Title: Abcc9 (ATP-binding cassette sub-family C member 9), Rattus norvegicus

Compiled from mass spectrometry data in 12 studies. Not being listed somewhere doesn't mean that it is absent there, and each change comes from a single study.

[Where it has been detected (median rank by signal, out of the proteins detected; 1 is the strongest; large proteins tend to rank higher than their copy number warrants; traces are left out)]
- left ventricle  no. 1100 of 5400 (1 study)
- left atrium  no. 1300 of 5600 (1 study)
- right ventricle  no. 1400 of 5300 (1 study)
- right atrium  no. 1600 of 5700 (1 study)
- heart left ventricle  no. 1800 of 3400 (3 studies, 690 to 2500)
- cardiomyocytes  no. 2400 of 5500 (1 study)
- heart  no. 2700 of 4600 (5 studies, 840 to 3600)
- atrial cardiomyocytes  no. 3000 of 4400 (1 study)

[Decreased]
- neonatal rat ventricular myocytes in culture; Tbx18 transduction vs GFP transduction: 1.7× (n=5)